**Cavia porcellus F12 (Coagulation factor XII) [H0V1L7]**

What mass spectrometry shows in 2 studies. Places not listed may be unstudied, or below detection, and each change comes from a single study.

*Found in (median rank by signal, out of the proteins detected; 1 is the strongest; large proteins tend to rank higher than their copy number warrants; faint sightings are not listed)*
- sclera  #1300 of 6100 (1 study)
- choroid  #1400 of 6700 (1 study)

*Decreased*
- aortic constriction plus isoproterenol heart failure vs sham control [left ventricle free wall of guinea pig hearts]: 1.4x (n=4)